# Canis lupus Voltage dependent anion channel 1 (VDAC1)

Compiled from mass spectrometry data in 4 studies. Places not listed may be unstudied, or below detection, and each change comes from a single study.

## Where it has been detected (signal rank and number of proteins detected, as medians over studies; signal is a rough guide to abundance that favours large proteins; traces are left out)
• endothelial colony-forming cells [#140 of 7200 (1 study)]
• mammary tumor [#1200 of 2000 (1 study)]

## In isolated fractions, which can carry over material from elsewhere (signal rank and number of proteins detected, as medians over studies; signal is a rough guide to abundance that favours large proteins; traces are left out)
• cecum, mucus [#150 of 2700 (1 study)]
• distal colon, mucus [#210 of 3600 (1 study)]
• proximal colon, mucus [#210 of 3200 (1 study)]
• duodenum, mucus [#230 of 3300 (1 study)]
• ileum, mucus [#230 of 3100 (1 study)]
• jejunum, mucus [#270 of 3500 (1 study)]

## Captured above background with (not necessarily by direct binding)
• claudin 11 pull-down vs GFP alone [anti-GFP pull-downs from MDCK-C7 cells expressing tagged human claudins or GFP]: 2.4-fold (n=4)
• claudin 12 pull-down vs GFP alone [anti-GFP pull-downs from MDCK-C7 cells expressing tagged human claudins or GFP]: 3.3-fold (n=4)
• claudin 14 pull-down vs GFP alone [anti-GFP pull-downs from MDCK-C7 cells expressing tagged human claudins or GFP]: 2.3-fold (n=4)
• claudin 15 pull-down vs GFP alone [anti-GFP pull-downs from MDCK-C7 cells expressing tagged human claudins or GFP]: 3.7-fold (n=4)